== Bile acids in feces of conventionally raised Swiss Webster mice given water ==

Feces were collected from conventionally raised Swiss Webster mice that received plain water, the control condition in a study of the dietary emulsifiers carboxymethylcellulose and polysorbate 80. A panel of free and glycine- or taurine-conjugated bile acids was quantified by targeted LC-MS/MS. In mice the liver makes cholic acid, chenodeoxycholic acid and the muricholic acids and conjugates them mainly to taurine. Gut bacteria then remove the conjugates and convert the primary acids into secondary ones.

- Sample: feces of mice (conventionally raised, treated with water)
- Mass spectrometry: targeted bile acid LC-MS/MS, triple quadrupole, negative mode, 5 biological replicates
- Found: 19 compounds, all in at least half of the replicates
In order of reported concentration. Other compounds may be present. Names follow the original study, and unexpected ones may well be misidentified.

1. Deoxycholic acid
2. Omega-muricholic acid
3. beta-Muricholic acid
4. Cholic acid
5. Hyodeoxycholic acid
6. Chenodeoxycholic acid
7. Lithocholic acid
8. Glycolithocholic acid
9. Taurocholic acid
10. Taurodeoxycholic acid
11. Taurochenodeoxycholic acid
12. Tauroursodeoxycholic acid or Taurohyodeoxycholic acid
13. alpha-Muricholic acid
14. Glycohyodeoxycholic acid or Glycoursodeoxycholic acid
15. Taurolithocholic acid
16. Glycocholic acid
17. Glycodeoxycholic acid
18. Glycochenodeoxycholic acid
19. Hyocholic acid

Unconjugated acids lead the list, with deoxycholic acid first, followed by omega-muricholic acid, beta-muricholic acid, cholic acid and hyodeoxycholic acid. Deoxycholic, omega-muricholic, hyodeoxycholic and lithocholic acids are secondary bile acids formed by gut bacteria.